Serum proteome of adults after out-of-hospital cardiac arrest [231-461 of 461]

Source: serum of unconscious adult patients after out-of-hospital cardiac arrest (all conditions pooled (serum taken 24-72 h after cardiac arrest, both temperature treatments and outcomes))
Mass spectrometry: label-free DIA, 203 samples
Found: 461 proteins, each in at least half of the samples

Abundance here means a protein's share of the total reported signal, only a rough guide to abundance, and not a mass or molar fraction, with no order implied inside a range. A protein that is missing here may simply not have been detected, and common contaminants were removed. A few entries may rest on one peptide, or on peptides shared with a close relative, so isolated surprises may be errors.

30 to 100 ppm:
ACTB
ADIPOQ
ALDOB
APOC4
BTD
CD44
CDH5
CFHR5
CHI3L1
CNDP1
CPN1
CST3
DBH
DHX9
FCGBP
HGFAC
IGFBP2
IGFBP3
IGHV1-18
IGHV1-24
IGHV1-46
IGHV2-26
IGHV4-38-2
IGHV4-4
IGKV1-27
IGKV2-29
IGLC2
IGLV1-36
IGLV2-23
IGLV5-39
IGLV6-57
KIAA1958
LDHB
LYVE1
MAN1A1
MBL2
MGP
MST1
PIGR
PLTP
PRG4
PROC
PTGDS
QSOX1
SELL
SRGN
TGFBI
TIMP1

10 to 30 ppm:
ACP3
ACTA2/ACTG2
ADH1B
ADH6
ALDOA
ANG
ANPEP
APMAP
APOA5
BLVRB
CA1
CA2
CALM1/CALM2/CALM3
CAMP
CAT
CCL14
CD163
CD93
CETP
CFHR3
COL3A1
COLEC10
COLEC11
COMP
CRISP3
CRTAC1
CSF1R
CTSD
CTSG
EEF1A1/EEF1A2/EEF1A1P5
ELANE
EZR/MSN/RDX
F7
FBP1
FCN2
FGB
FGL1
GGH
GNPTG
GOT1
GP1BA
GP5
GSR
GSTO1
H4C1
HAMP
HSP90B1
HSPA5
HSPA8
ICAM1
IGF1
IGFBP4
IGHV1-3
IGHV1-58
IGHV1-69-2
IGHV1-8
IGHV2-5
IGHV4-28
IGHV4-30-2
IGKV2-30
IGLV3-16
IGLV3-27
IGLV4-60
IGLV4-69
IL1RAP
LAMP2
LCN2
LCP1
LDHA
LTF
MCAM
MINPP1
MMP9
MMRN1
OLFM1
P0DOX4, Immunoglobulin epsilon heavy chain
PCOLCE
PCYOX1
PEPD
PFN1
PI16
PKM
PLXDC2
PLXNA3
POF1B
PRDX1
PRDX2
PRG2
PRTN3
PVR
REG1A
RNASE1
S100A11
S100A8
S100A9
SERPINA5
SFTPB
SLPI
SOD3
SPARC
SPARCL1
SPP2
TMSB4X
TNXB
UBB/UBC/RPS27A/…
VASN
VCAM1
WRAP73
YWHAE

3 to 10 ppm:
ACO1
ADH4
ALDH1A1
ALDOC
AMY1A
ASL
CCL18
CD99
CDH1
CHGA
COL18A1
COL6A1
COL6A3
CTSB
CYCS
DAG1
DSP
EEF2
ENPP2
F13A1
FAH
FUCA2
GAPDH
H6PD
HLA-A
HSPG2
HTRA1
ICAM2
ICOSLG
IGFBP7
IGHE
INHBC
LILRA3
MB
MMP2
MPO
MRC1
MYL1
NID1
NPC2
NRP1
PCSK9
PGLYRP1
PLA2G7
PON3
PPIA
PRAP1
PRDX6
PROCR
RNASE4
S100A12
SERPINA11
SERPINE1
SOD1
SPINK1
TFRC
THBS4
TKT
TUBB/TUBB3/TUBB2A/…
UGP2
VCL

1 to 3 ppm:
AZU1
BASP1
CD59
CHL1
CNTFR
H2BC12/H2BC11/H2BC17/…
HPD
KRTDAP
NCAM1
OIT3
PRH1
VNN1
YWHAZ